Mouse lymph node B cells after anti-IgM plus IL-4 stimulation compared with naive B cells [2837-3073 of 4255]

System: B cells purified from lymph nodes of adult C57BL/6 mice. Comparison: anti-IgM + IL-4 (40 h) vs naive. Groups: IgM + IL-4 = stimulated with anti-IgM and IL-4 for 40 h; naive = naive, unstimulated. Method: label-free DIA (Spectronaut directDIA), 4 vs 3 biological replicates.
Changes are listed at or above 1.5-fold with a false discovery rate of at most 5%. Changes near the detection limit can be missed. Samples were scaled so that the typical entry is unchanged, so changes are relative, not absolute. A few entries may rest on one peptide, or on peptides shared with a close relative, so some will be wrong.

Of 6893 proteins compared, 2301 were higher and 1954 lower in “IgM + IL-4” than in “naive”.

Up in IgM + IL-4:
symbol	accession	factor	replicates_agreeing
Eif2s3x	Q9Z0N1	2.1x	4/4
Nepro	Q8R2U2	2.1x	4/4
Rps5	P97461	2.1x	4/4
Naa50	Q6PGB6	2.1x	4/4
Mrpl18	Q9CQL5	2.1x	4/4
Nfkb2	Q9WTK5	2.1x	4/4
Plp2	Q9R1Q7	2.1x	4/4
Rnaset2a/Rnaset2b	C0HKG5	2.1x	4/4
Rnaseh2a	Q9CWY8	2.1x	4/4
Abcc4	E9Q236	2.1x	4/4
Hspa13	Q8BM72	2.1x	4/4
Ccdc86	Q9JJ89	2.1x	4/4
Rpl9	P51410	2.1x	4/4
Pgam5	Q8BX10	2.1x	4/4
Eef1a1	P10126	2.1x	4/4
Ergic2	Q9CR89	2.1x	4/4
Ptpn23	Q6PB44	2.1x	4/4
Creld2	Q9CYA0	2.1x	4/4
Mapk8	Q91Y86	2.1x	4/4
Rpl23a	P62751	2.1x	4/4
Rpl18a	P62717	2.1x	4/4
Ubl7	Q91W67	2.1x	4/4
Ube2b	P63147	2.1x	4/4
Mrps30	Q9D0G0	2.1x	4/4
Mrpl40	Q9Z2Q5	2.1x	4/4
Psmb7	P70195	2.1x	4/4
Abcf1	Q6P542	2.1x	4/4
Mak16	Q8BGS0	2.1x	4/4
Zc3h7a	E9PWW6	2.1x	4/4
Tbrg4	Q91YM4	2.1x	4/4
Eif3a	P23116	2.1x	4/4
Echdc1	Q9D9V3	2.1x	4/4
Ecd	Q9CS74	2.1x	4/4
Ddx51	Q6P9R1	2.1x	4/4
Rps23	P62267	2.1x	4/4
Spryd7	Q3TFQ1	2.1x	4/4
Mrpl22	Q8BU88	2.1x	4/4
Mrpl41	Q9CQN7	2.1x	4/4
Eif3e	P60229	2.1x	4/4
Gtf2i	Q9ESZ8	2.1x	4/4
Ddx3x	Q62167	2.1x	4/4
Rpl7a	P12970	2.1x	4/4
Ythdf3	Q8BYK6	2.1x	4/4
Spib	O35906	2.1x	4/4
Elp1	Q7TT37	2.1x	4/4
Cyth4	Q80YW0	2.1x	4/4
Pusl1	A2ADA5	2.1x	4/4
Nomo1	Q6GQT9	2.1x	4/4
Ythdf1	P59326	2.1x	4/4
Zcchc2	Q69ZB8	2.1x	4/4
Mrpl11	Q9CQF0	2.1x	4/4
Slirp	Q9D8T7	2.1x	4/4
Katnal2	Q9D3R6	2.1x	4/4
Galnt12	Q8BGT9	2.1x	4/4
Kif16b	B1AVY7	2.1x	4/4
Dcaf13	Q6PAC3	2.1x	4/4
Bet1l	O35153	2.1x	4/4
Ptcd3	Q14C51	2.1x	4/4
Cog5	Q8C0L8	2.1x	4/4
Dlg1	Q811D0	2.1x	4/4
Mrps18a	Q99N85	2.1x	4/4
Naglu	O54752	2.1x	4/4
Pfkfb3	A2AUP1	2.1x	4/4
Sumf2	Q8BPG6	2.1x	4/4
Ptma	P26350	2.1x	4/4
Dynlrb1	P62627	2.1x	4/4
Sugt1	Q9CX34	2.1x	4/4
Nudt7	Q99P30	2.1x	4/4
Txnl1	Q8CDN6	2.1x	4/4
Elp6	Q8BK75	2.1x	4/4
Med18	Q9CZ82	2.1x	4/4
Nol9	Q3TZX8	2.1x	4/4
Bap1	Q99PU7	2.1x	4/4
Aprt	P08030	2.1x	4/4
Rrbp1	Q99PL5	2.1x	4/4
Ftl1	P29391	2.1x	4/4
Ubac1	Q8VDI7	2.1x	4/4
Commd8	Q9CZG3	2.1x	4/4
Aar2	Q9D2V5	2.1x	4/4
Triobp	Q99KW3	2.1x	4/4
Rps3a	P97351	2.1x	4/4
Naa16	Q9DBB4	2.1x	4/4
Trmt1l	A2RSY6	2.1x	4/4
Tdp2	Q9JJX7	2.1x	4/4
Pabpc1	P29341	2.1x	4/4
Fxr2	Q9WVR4	2.1x	4/4
Rpl39	P62892	2.1x	4/4
Noc4l	Q8BHY2	2.1x	4/4
Eloc	P83940	2.1x	4/4
Ankzf1	Q80UU1	2.1x	4/4
Polr2d	Q9D7M8	2.1x	4/4
Mrpl46	Q9EQI8	2x	4/4
Rps10	P63325	2x	4/4
Cdan1	Q8CC12	2x	4/4
Rps11	P62281	2x	4/4
Acsf3	Q3URE1	2x	4/4
Eif2b3	B1AUN2	2x	4/4
Otud6b	Q8K2H2	2x	4/4
Pus10	Q9D3U0	2x	4/4
Erap1	Q9EQH2	2x	4/4
Mrpl14	Q9D1I6	2x	4/4
Mrps9	Q9D7N3	2x	4/4
Taf1a	P97357	2x	4/4
Degs1	O09005	2x	4/4
Tlk1	Q8C0V0	2x	4/4
Igtp	Q9DCE9	2x	4/4
Tjap1	Q9DCD5	2x	4/4
Otud4	B2RRE7	2x	4/4
H2-Ab1	P14483	2x	4/4
Timm9	Q9WV98	2x	4/4
Eif2s1	Q6ZWX6	2x	4/4
Dtx3l	Q3UIR3	2x	4/4
Nup214	Q80U93	2x	4/4
Pcm1	Q9R0L6	2x	4/4
Rps14	P62264	2x	4/4
Mrto4	Q9D0I8	2x	4/4
Timm50	Q9D880	2x	4/4
Cct7	P80313	2x	4/4
Impdh1	P50096	2x	4/4

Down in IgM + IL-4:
symbol	protein_id	factor	replicates_agreeing
Baz2b	A2AUY4	2x	4/4
Fn1	P11276	2x	2/2
Ndufa4	Q62425	2x	4/4
Ncf2	O70145	2x	4/4
Fyco1	Q8VDC1	2x	4/4
Tln1	P26039	2x	4/4
Stk3	Q9JI10	2x	4/4
Hint2	Q9D0S9	2x	4/4
Pik3ap1	Q9EQ32	2x	4/4
Septin1	P42209	2x	4/4
Psmb10	O35955	2x	4/4
Pdhb	Q9D051	2x	4/4
Myh9	Q8VDD5	2x	4/4
Nherf1	P70441	2x	4/4
Tpk1	Q9R0M5	2x	4/4
Snx6	Q6P8X1	2x	4/4
Apip	Q9WVQ5	2x	4/4
Pafah1b3	Q61205	2x	4/4
Edaradd	Q8VHX2	2x	4/4
Stag1	Q9D3E6	2x	4/4
Znf592	Q8BHZ4	2x	4/4
Dhx34	Q9DBV3	2x	4/4
Tnks1bp1	P58871	2x	4/4
Vps4a	Q8VEJ9	2x	4/4
Dpp7	Q9ET22	2x	4/4
Rab5c	P35278	2x	4/4
Hcls1	P49710	2x	4/4
Pde6d	O55057	2x	4/4
Vezf1	Q5SXC4	2x	4/4
Scaf4	Q7TSH6	2x	4/4
Smc1a	Q9CU62	2x	4/4
Rap1gds1	E9Q912	2x	4/4
Acot9	Q9R0X4	2x	4/4
Dusp28	Q8BTR5	2x	3/3
Slc25a20	Q9Z2Z6	2x	4/4
Znf318	Q99PP2	2x	4/4
Stx7	O70439	2x	4/4
Lasp1	Q61792	2x	4/4
Zfyve26	Q5DU37	2x	4/4
Rubcn	Q80U62	2x	4/4
Ifi35	Q9D8C4	2x	4/4
Fam104a	A2A6P4	2x	4/4
Dusp3	Q9D7X3	2x	4/4
Zfp41	Q02526	2x	4/4
Anp32a	O35381	2x	4/4
Vrk1	Q80X41	2x	4/4
Snrnp27	Q8K194	2x	4/4
Ccdc88c	Q6VGS5	2x	4/4
Adcy7	P51829	2x	4/4
H2bc18	Q64525	2x	4/4
Rfxap	Q8VCG9	2x	4/4
Lyst	P97412	2x	4/4
Rcc2	Q8BK67	2x	4/4
Rhoa	Q9QUI0	2x	4/4
Tmem258	P61166	2x	4/4
Spcs3	Q6ZWQ7	2x	4/4
Mpg	Q04841	2x	4/4
Rapgef1	A1L338	2x	4/4
Mapk3	Q63844	2x	4/4
Ube2h	P62257	2x	4/4
Ctss	O70370	2x	4/4
Phc3	Q8CHP6	2x	4/4
Ngly1	Q9JI78	2x	4/4
Ep400	Q8CHI8	2x	4/4
Derpc	P0CG14	2x	4/4
Evl	P70429	2x	4/4
P01630	P01630	2x	4/4
Cast	P51125	2x	4/4
Cox5a	P12787	2x	4/4
Bcl7b	Q921K9	2x	4/4
Tor1b	Q9ER41	2x	4/4
Nagk	Q9QZ08	2x	4/4
Pias1	O88907	2x	4/4
Lipe	P54310	2x	4/4
Ano6	Q6P9J9	2x	4/4
Rufy3	Q9D394	2x	4/4
Ankrd11	E9Q4F7	2x	4/4
Vps16	Q920Q4	2x	4/4
Ptpn12	P35831	2x	4/4
Gtf3c1	Q8K284	2x	4/4
Aldh4a1	Q8CHT0	1.9x	4/4
Rp2	Q9EPK2	1.9x	4/4
Pip4p2	Q9CZX7	1.9x	4/4
Helz2	E9QAM5	1.9x	4/4
Trim21	Q62191	1.9x	4/4
Hnrnpd	Q60668	1.9x	4/4
Vps39	Q8R5L3	1.9x	4/4
Dynll2	Q9D0M5	1.9x	4/4
Dop1a	Q8BL99	1.9x	4/4
Pmm2	Q9Z2M7	1.9x	4/4
B2m	P01887	1.9x	4/4
Apeh	Q8R146	1.9x	4/4
Pou2f1	P25425	1.9x	4/4
mt-Nd2	P03893	1.9x	4/4
Gmip	Q6PGG2	1.9x	4/4
Prpf38b	Q80SY5	1.9x	4/4
Terf2ip	Q91VL8	1.9x	4/4
Zzef1	Q5SSH7	1.9x	4/4
Hmox2	O70252	1.9x	4/4
Sp110	Q8BVK9	1.9x	4/4
Capzb	P47757	1.9x	4/4
Washc4	Q3UMB9	1.9x	4/4
Chm	Q9QXG2	1.9x	4/4
Prpf19	Q99KP6	1.9x	4/4
Usp39	Q3TIX9	1.9x	4/4
Agpat3	Q9D517	1.9x	4/4
Plekhf2	Q91WB4	1.9x	4/4
Mob4	Q6PEB6	1.9x	4/4
Pon3	Q62087	1.9x	3/3
Vkorc1l1	Q6TEK5	1.9x	4/4
Flad1	Q8R123	1.9x	4/4
Ech1	O35459	1.9x	4/4
Hacd2	Q9D3B1	1.9x	4/4
Thumpd1	Q99J36	1.9x	4/4
Nit2	Q9JHW2	1.9x	4/4
Icmt	Q9EQK7	1.9x	4/4
Atp6v1e1	P50518	1.9x	4/4
Fibp	Q9JI19	1.9x	4/4